== dppA-II, Dipeptide ABC transporter-periplasmic binding protein, Pseudomonas putida ==

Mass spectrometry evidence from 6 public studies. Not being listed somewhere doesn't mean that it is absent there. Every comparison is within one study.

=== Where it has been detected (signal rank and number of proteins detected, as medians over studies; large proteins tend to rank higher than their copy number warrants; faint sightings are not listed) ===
  cultured cells | no. 740 of 2400 (6 studies, 480 to 910)

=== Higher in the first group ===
  Pseudomonas putida KT2440 cells; 0.5 uM PQQ vs DMSO, start-phase culture: 1.5x (n=4)

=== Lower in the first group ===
  engineered Pseudomonas putida KT2440 strain grown in M9 minimal medium; L-malate added to D-alanine vs D-alanine alone: 1.6x (n=3)
  engineered Pseudomonas putida KT2440 strain grown in M9 minimal medium; p-coumarate added to D-alanine and L-malate vs D-alanine and L-malate alone: 2x (n=3)
  Pseudomonas putida KT2440 strain HGL0496 cultured in M9 glucose medium; isoprenol vs no isoprenol: 1.6x (n=3)
  Pseudomonas putida KT2440 strain HGL0500 cultured in M9 glucose medium; isoprenol vs no isoprenol: 1.8x (n=3)
  Pseudomonas putida KT2440 strain HGL0638 cultured in M9 glucose medium; isoprenol vs no isoprenol: 5.1x (n=3)
  Pseudomonas putida KT2440 strain HGL0640 cultured in M9 glucose medium; isoprenol vs no isoprenol: 2.3x (n=3)